## Metabolite changes in HEC-1-A cell supernatant after 16 h growth of a fabT mutant Streptococcus pyogenes

FabT is a transcriptional repressor that provides feedback control of the type II fatty acid synthesis (FASII) genes in Streptococcus pyogenes. A fabT mutant grows poorly in the presence of eukaryotic cells or their supernatants. Here, supernatant from human HEC-1-A endometrial cancer cells was inoculated with the mutant for 16 hours and compared with uninoculated supernatant, to see which metabolites the bacteria consume or release.

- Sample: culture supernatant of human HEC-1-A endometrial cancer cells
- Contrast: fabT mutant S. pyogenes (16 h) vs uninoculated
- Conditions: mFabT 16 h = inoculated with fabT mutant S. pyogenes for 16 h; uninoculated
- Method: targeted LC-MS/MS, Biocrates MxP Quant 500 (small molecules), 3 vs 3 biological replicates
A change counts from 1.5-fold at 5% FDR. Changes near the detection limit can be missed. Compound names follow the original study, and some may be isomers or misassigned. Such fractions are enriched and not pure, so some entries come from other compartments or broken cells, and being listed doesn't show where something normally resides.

Of 85 compounds compared, 1 was higher and 3 lower in “mFabT 16 h” than in “uninoculated”.

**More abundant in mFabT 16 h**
metabolite,fold
Citrulline,1.7-fold

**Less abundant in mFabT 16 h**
metabolite,fold
Xanthine,4.1-fold
Glutamine,3.2-fold
Hypoxanthine,2.7-fold

Citrulline rises, consistent with the arginine deiminase pathway that streptococci use to convert arginine to citrulline and ornithine for energy. The purine bases xanthine and hypoxanthine, along with glutamine, fall, in line with bacterial uptake for purine salvage and nitrogen metabolism. Because the reference is uninoculated medium, these shifts reflect bacterial growth in general and do not by themselves isolate an effect of the fabT mutation.